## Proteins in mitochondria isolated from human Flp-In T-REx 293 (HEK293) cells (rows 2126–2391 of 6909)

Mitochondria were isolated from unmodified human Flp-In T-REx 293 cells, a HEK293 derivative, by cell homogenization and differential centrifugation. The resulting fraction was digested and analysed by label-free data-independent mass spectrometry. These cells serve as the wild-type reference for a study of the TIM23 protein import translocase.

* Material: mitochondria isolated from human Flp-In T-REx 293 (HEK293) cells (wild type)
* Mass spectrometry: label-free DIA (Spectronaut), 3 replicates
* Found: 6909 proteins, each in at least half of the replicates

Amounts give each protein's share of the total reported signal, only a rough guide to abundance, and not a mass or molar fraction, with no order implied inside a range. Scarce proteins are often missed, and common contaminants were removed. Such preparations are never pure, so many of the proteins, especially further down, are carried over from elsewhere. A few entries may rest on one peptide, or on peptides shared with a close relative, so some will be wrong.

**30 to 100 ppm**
ABAT [P80404]: annotated in: mitochondrion; ABCC1 [P33527]: annotated in: cell membrane and basolateral cell membrane; ABHD12 [Q8N2K0]: annotated in: endoplasmic reticulum; ACACA [Q13085]: annotated in: cytoplasm and cytosol; ACAD10 [Q6JQN1]; ACAD11 [Q709F0]: annotated in: peroxisome and mitochondrion; ACADS [P16219]: annotated in: mitochondrion; ACAT2 [Q9BWD1]: annotated in: cytoplasm and cytosol; ACO1 [P21399]: annotated in: cytoplasm and cytosol; ACOT7 [O00154]: annotated in: cytoplasm and cytosol; ACOT8 [O14734]: annotated in: peroxisome; ACP2 [P11117]: annotated in: lysosome; ADGRE5 [P48960]: annotated in: cell membrane and secreted; ADO [Q96SZ5]; ADSL [P30566]; AHSA1 [O95433]: annotated in: cytoplasm and cytosol; ALG10/ALG10B [Q5BKT4]: annotated in: endoplasmic reticulum; ALG9 [Q9H6U8]: annotated in: endoplasmic reticulum; AMOT [Q4VCS5]: annotated in: cell junction and tight junction; AP1M1 [Q9BXS5]: annotated in: Golgi and cytoplasmic vesicle; AP3S1 [Q92572]: annotated in: Golgi and cytoplasmic vesicle membrane; ARHGEF39 [Q8N4T4]: annotated in: cell membrane; ARPC5 [O15511]: annotated in: cytoplasm and cytoskeleton; ARSA [P15289]: annotated in: endoplasmic reticulum and lysosome; ATIC [P31939]: annotated in: cytoplasm and cytosol; ATL2 [Q8NHH9]: annotated in: endoplasmic reticulum; ATP11C [Q8NB49]: annotated in: cell membrane and endoplasmic reticulum; ATP1A3 [P13637]: annotated in: cell membrane; ATP6V0A2 [Q9Y487]: annotated in: cell membrane and endosome membrane; ATPAF2 [Q8N5M1]: annotated in: mitochondrion.
B4GALT7 [Q9UBV7]: annotated in: Golgi; BBC3 [Q9BXH1]: annotated in: mitochondrion; BORCS5 [Q969J3]: annotated in: lysosome; BORCS6 [Q96GS4]: annotated in: lysosome; BTN2A1 [Q7KYR7]: annotated in: membrane; C15orf61 [A6NNL5]: annotated in: secreted; C19orf53 [Q9UNZ5]; C1orf122 [Q6ZSJ8]; C1orf198 [Q9H425]: annotated in: cytoplasm; C2orf72 [A6NCS6]; C6orf120 [Q7Z4R8]: annotated in: secreted; CAP2 [P40123]: annotated in: cell membrane; CCZ1B/CCZ1 [P86790]: annotated in: lysosome; CD2AP [Q9Y5K6]: annotated in: cytoplasm and cytoskeleton; CDC42EP1 [Q00587]: annotated in: endomembrane system and cytoplasm; CDCA3 [Q99618]: annotated in: cytoplasm and cytosol; CDK16 [Q00536]: annotated in: cytoplasm and cytoplasmic vesicle; CDKAL1 [Q5VV42]: annotated in: endoplasmic reticulum; CDV3 [Q9UKY7]: annotated in: cytoplasm; CEPT1 [Q9Y6K0]: annotated in: endoplasmic reticulum and nucleus; CFAP298 [P57076]: annotated in: cytoplasm and cytoskeleton; CHD8 [Q9HCK8]: annotated in: nucleus; CHMP4B [Q9H444]: annotated in: cytoplasm and cytosol; CLGN [O14967]: annotated in: endoplasmic reticulum; COL18A1 [P39060]: annotated in: secreted and extracellular space; COL4A2 [P08572]: annotated in: secreted and extracellular space; COQ7 [Q99807]: annotated in: mitochondrion and nucleus; COX11 [Q9Y6N1]: annotated in: mitochondrion; COX18 [Q8N8Q8]: annotated in: mitochondrion; CSNK1E [P49674]: annotated in: cytoplasm and nucleus.
CSNK2A1 [P68400]: annotated in: nucleus; CTPS1 [P17812]: annotated in: cytoplasm and cytosol; CYP4X1 [Q8N118]: annotated in: endoplasmic reticulum and microsome membrane; DDX19A [Q9NUU7]: annotated in: cytoplasm and nucleus; DIPK1B [Q5VUD6]: annotated in: endoplasmic reticulum; DIPK2A [Q8NDZ4]: annotated in: cytoplasmic vesicle and copi-coated vesicle; DNAJB12 [Q9NXW2]: annotated in: endoplasmic reticulum and nucleus; DRAM2 [Q6UX65]: annotated in: lysosome and photoreceptor inner segment; DRG1 [Q9Y295]: annotated in: nucleus and cytoplasm; DSC2 [Q02487]: annotated in: cell membrane and cell junction; EBAG9 [O00559]: annotated in: Golgi; ECD [O95905]: annotated in: cytoplasm and nucleus; EFHD2 [Q96C19]: annotated in: membrane raft; EHD3 [Q9NZN3]: annotated in: recycling endosome membrane and cell membrane; EIF1 [P41567]: annotated in: cytoplasm; EIF2S3 [P41091]: annotated in: cytoplasm and cytosol; EIF6 [P56537]: annotated in: cytoplasm and nucleus; ELOVL4 [Q9GZR5]: annotated in: endoplasmic reticulum; ENPEP [Q07075]: annotated in: cell membrane; ENTPD4 [Q9Y227]: annotated in: cytoplasmic vesicle and autophagosome membrane; ERBB2 [P04626]: annotated in: cell membrane and cell projection; ERBIN [Q96RT1]: annotated in: cell junction and hemidesmosome; ETFRF1 [Q6IPR1]: annotated in: mitochondrion; EXOC3 [O60645]: annotated in: cytoplasm and perinuclear region; FADS2 [O95864]: annotated in: endoplasmic reticulum; FAM171A2 [A8MVW0]: annotated in: membrane; FAM20B [O75063]: annotated in: Golgi; FARP2 [O94887]; FASTKD5 [Q7L8L6]: annotated in: mitochondrion; FDPS [P14324]: annotated in: cytoplasm.
FOXRED1 [Q96CU9]: annotated in: mitochondrion; GBA1 [P04062]: annotated in: lysosome; GDE1 [Q9NZC3]: annotated in: cell membrane and cytoplasmic vesicle membrane; GET1 [O00258]: annotated in: endoplasmic reticulum; GFER [P55789]: annotated in: mitochondrion and cytoplasm; GFM2 [Q969S9]: annotated in: mitochondrion; GPC4 [O75487]: annotated in: cell membrane and secreted; GPD1L [Q8N335]: annotated in: cytoplasm; GPR89A/GPR89B [B7ZAQ6]: annotated in: Golgi; GTF2F1 [P35269]: annotated in: nucleus; GTPBP4 [Q9BZE4]: annotated in: nucleus and nucleolus; GUSB [P08236]: annotated in: lysosome; HDGFL2 [Q7Z4V5]: annotated in: nucleus and cytoplasm; HGS [O14964]: annotated in: cytoplasm and early endosome membrane; HGSNAT [Q68CP4]: annotated in: lysosome; HMGCL [P35914]: annotated in: mitochondrion and peroxisome; HSPA13 [P48723]: annotated in: microsome and endoplasmic reticulum; IDI1 [Q13907]: annotated in: peroxisome; INA [Q16352]; ISOC1 [Q96CN7]; ITGA5 [P08648]: annotated in: cell membrane and cell junction; KIAA0319L [Q8IZA0]: annotated in: cytoplasmic granule membrane and Golgi; KLC1 [Q07866]: annotated in: cell projection and growth cone; KLC4 [Q9NSK0]: annotated in: cytoplasm and cytoskeleton; LACTB2 [Q53H82]: annotated in: mitochondrion; LAMTOR2 [Q9Y2Q5]: annotated in: late endosome membrane and lysosome; LRRC40 [Q9H9A6]; LSM1 [O15116]: annotated in: cytoplasm and p-body; LSM4 [Q9Y4Z0]: annotated in: nucleus; LSM8 [O95777]: annotated in: nucleus.
LYRM4 [Q9HD34]: annotated in: mitochondrion and nucleus; MAGOH/MAGOHB [P61326]: annotated in: nucleus and cytoplasm; MANEAL [Q5VSG8]: annotated in: Golgi; MAP2K4 [P45985]: annotated in: cytoplasm and nucleus; MBTPS2 [O43462]: annotated in: membrane and cytoplasm; METTL17 [Q9H7H0]: annotated in: mitochondrion; MIA2 [Q96PC5]: annotated in: endoplasmic reticulum; MICU1 [Q9BPX6]: annotated in: mitochondrion; MIEN1 [Q9BRT3]: annotated in: cytoplasm and cytosol; MMGT1 [Q8N4V1]: annotated in: endoplasmic reticulum and Golgi; MOB1B/MOB1A [Q7L9L4]: annotated in: cytoplasm and nucleus; MRM2 [Q9UI43]: annotated in: mitochondrion; MRPL32 [Q9BYC8]: annotated in: mitochondrion; MRPL42 [Q9Y6G3]: annotated in: mitochondrion; MRS2 [Q9HD23]: annotated in: mitochondrion; MSI2 [Q96DH6]: annotated in: cytoplasm; MTHFS [P49914]: annotated in: cytoplasm; MTRES1 [Q9P0P8]: annotated in: mitochondrion; MUL1 [Q969V5]: annotated in: mitochondrion and peroxisome; MYCBP [Q99417]: annotated in: cytoplasm and nucleus; MYH14 [Q7Z406]; NDFIP1 [Q9BT67]: annotated in: endosome membrane and Golgi; NEU1 [Q99519]: annotated in: lysosome and cell membrane; NF2 [P35240]: annotated in: cell projection and filopodium membrane; NFXL1 [Q6ZNB6]: annotated in: membrane; NGRN [Q9NPE2]: annotated in: nucleus and secreted; NME6 [O75414]; NOP56 [O00567]: annotated in: nucleus and nucleolus; NPTX1 [Q15818]: annotated in: secreted and cytoplasmic vesicle; NT5DC3 [Q86UY8].
NUDT12 [Q9BQG2]: annotated in: cytoplasm and peroxisome; ORMDL1 [Q9P0S3]: annotated in: endoplasmic reticulum; OVCA2 [Q8WZ82]; PACC1 [Q9H813]: annotated in: cell membrane; PAFAH1B2 [P68402]: annotated in: cytoplasm; PAK2 [Q13177]: annotated in: cytoplasm and nucleus; PAK4 [O96013]: annotated in: cytoplasm; PASK [Q96RG2]: annotated in: cytoplasm and nucleus; PCDH7 [O60245]: annotated in: cell membrane; PDIA5 [Q14554]: annotated in: endoplasmic reticulum; PEG10 [Q86TG7]: annotated in: extracellular vesicle membrane and cytoplasm; PFDN4 [Q9NQP4]: annotated in: nucleus and cytoplasm; PIGK [Q92643]: annotated in: endoplasmic reticulum; PIGS [Q96S52]: annotated in: endoplasmic reticulum; PIGT [Q969N2]: annotated in: endoplasmic reticulum; PIGU [Q9H490]: annotated in: endoplasmic reticulum; PIP4P1 [Q86T03]: annotated in: late endosome membrane and lysosome; PISD [Q9UG56]: annotated in: mitochondrion and cytoplasm; PITPNB [P48739]: annotated in: Golgi and endoplasmic reticulum; PKN3 [Q6P5Z2]: annotated in: nucleus and cytoplasm; PLEC [Q15149]: annotated in: cytoplasm and cytoskeleton; POLG [P54098]: annotated in: mitochondrion; PRKACB [P22694]: annotated in: cytoplasm and cell membrane; PRKAR1A [P10644]: annotated in: cell membrane; PRKCD [Q05655]: annotated in: cytoplasm and perinuclear region; PRKRA [O75569]: annotated in: cytoplasm and perinuclear region; PRNP [P04156]: annotated in: cell membrane and Golgi; PRPS2 [P11908]; PRRC2A [P48634]: annotated in: cytoplasm and nucleus; PRRC2C [Q9Y520]: annotated in: cytoplasm and stress granule.
PSMA4 [P25789]: annotated in: cytoplasm and nucleus; PSMA5 [P28066]: annotated in: cytoplasm and nucleus; PSPC1 [Q8WXF1]: annotated in: nucleus and nucleolus; PTDSS1 [P48651]: annotated in: endoplasmic reticulum; PTDSS2 [Q9BVG9]: annotated in: endoplasmic reticulum; PTRHD1 [Q6GMV3]; QRSL1 [Q9H0R6]: annotated in: mitochondrion; RAB22A [Q9UL26]: annotated in: endosome membrane and cell membrane; RAB3D [O95716]: annotated in: cell membrane; RAB6B [Q9NRW1]: annotated in: Golgi and endoplasmic reticulum; RAD23B [P54727]: annotated in: nucleus and cytoplasm; RAP2C [Q9Y3L5]: annotated in: cytoplasm and recycling endosome membrane; REEP6 [Q96HR9]: annotated in: endoplasmic reticulum and cytoplasmic vesicle; REPS1 [Q96D71]: annotated in: membrane and clathrin-coated pit; RTN4IP1 [Q8WWV3]: annotated in: mitochondrion; SAFB [Q15424]: annotated in: nucleus; SBDS [Q9Y3A5]: annotated in: cytoplasm and nucleus; SEC11C [Q9BY50]: annotated in: endoplasmic reticulum; SGPP1 [Q9BX95]: annotated in: endoplasmic reticulum and cell membrane; SH3GL1 [Q99961]: annotated in: cytoplasm and early endosome membrane; SH3GLB1 [Q9Y371]: annotated in: cytoplasm and Golgi; SHISA2 [Q6UWI4]: annotated in: endoplasmic reticulum; SHOC2 [Q9UQ13]: annotated in: cytoplasm and nucleus; SLC20A1 [Q8WUM9]: annotated in: cell membrane; SLC25A21 [Q9BQT8]: annotated in: mitochondrion; SLC27A3 [Q5K4L6]: annotated in: mitochondrion; SLC30A5 [Q8TAD4]: annotated in: Golgi and cytoplasmic vesicle; SLC39A6 [Q13433]: annotated in: cell membrane and cell projection; SLC5A3 [P53794]: annotated in: apical cell membrane and basolateral cell membrane; SLC6A9 [P48067]: annotated in: cell membrane.
SMARCE1 [Q969G3]: annotated in: nucleus; SMC3 [Q9UQE7]: annotated in: nucleus and chromosome; SNAP29 [O95721]: annotated in: cytoplasm and Golgi; SNRNP200 [O75643]: annotated in: nucleus; SNRPB/SNRPN [P14678]: annotated in: cytoplasm and cytosol; SNX1 [Q13596]: annotated in: endosome membrane and Golgi; SNX2 [O60749]: annotated in: early endosome membrane and cell projection; SNX5 [Q9Y5X3]: annotated in: endosome and early endosome; SNX6 [Q9UNH7]: annotated in: early endosome and early endosome membrane; SNX9 [Q9Y5X1]: annotated in: cytoplasmic vesicle membrane and cell membrane; SPRYD4 [Q8WW59]; SPTB [P11277]: annotated in: cytoplasm and cytoskeleton; SQOR [Q9Y6N5]: annotated in: mitochondrion; SRC [P12931]: annotated in: cell membrane and mitochondrion; SRPK1 [Q96SB4]: annotated in: cytoplasm and nucleus; SRRM2 [Q9UQ35]: annotated in: nucleus; STK39 [Q9UEW8]: annotated in: cytoplasm and nucleus; STRN [O43815]: annotated in: cytoplasm and membrane; STXBP1 [P61764]: annotated in: cytoplasm and cytosol; SULT1A1 [P50225]: annotated in: cytoplasm; SUOX [P51687]: annotated in: mitochondrion; SUPT16H [Q9Y5B9]: annotated in: nucleus and chromosome; SURF1 [Q15526]: annotated in: mitochondrion; TAOK1 [Q7L7X3]: annotated in: cytoplasm; TBC1D24 [Q9ULP9]: annotated in: cell membrane and cytoplasm; TCERG1 [O14776]: annotated in: nucleus; TFB1M [Q8WVM0]: annotated in: mitochondrion; TM7SF3 [Q9NS93]: annotated in: cell membrane; TMEFF1 [Q8IYR6]: annotated in: cell membrane; TMEM106C [Q9BVX2]: annotated in: endoplasmic reticulum and membrane.
TMEM179B [Q7Z7N9]: annotated in: membrane; TMEM51 [Q9NW97]: annotated in: membrane; TMEM9 [Q9P0T7]: annotated in: lysosome and late endosome membrane; TOR1A [O14656]: annotated in: endoplasmic reticulum and nucleus; TRA2A [Q13595]: annotated in: nucleus; TRAM1 [Q15629]: annotated in: endoplasmic reticulum; TRIM4 [Q9C037]: annotated in: cytoplasm; TRIP6 [Q15654]: annotated in: cytoplasm and cytoskeleton; TRNT1 [Q96Q11]: annotated in: mitochondrion and cytoplasm; TSC2 [P49815]: annotated in: lysosome and cytoplasm; TSG101 [Q99816]: annotated in: cytoplasm and early endosome membrane; TSPAN33 [Q86UF1]: annotated in: cell membrane and cell junction; TTYH3 [Q9C0H2]: annotated in: cell membrane; TWSG1 [Q9GZX9]: annotated in: secreted; TXNDC15 [Q96J42]: annotated in: cell projection and cilium membrane; TXNDC17 [Q9BRA2]: annotated in: cytoplasm; UBE2S [Q16763]; UFD1 [Q92890]: annotated in: nucleus and cytoplasm; UPF1 [Q92900]: annotated in: cytoplasm and p-body; USP10 [Q14694]: annotated in: cytoplasm and nucleus; VANGL1 [Q8TAA9]: annotated in: cell membrane; VBP1 [P61758]: annotated in: cytoplasm and nucleus; WDR1 [O75083]: annotated in: cytoplasm and cytoskeleton; WLS [Q5T9L3]: annotated in: Golgi and cytoplasmic vesicle membrane; ZC3HAV1 [Q7Z2W4]: annotated in: cytoplasm and nucleus; ZDHHC13 [Q8IUH4]: annotated in: Golgi and cytoplasmic vesicle membrane.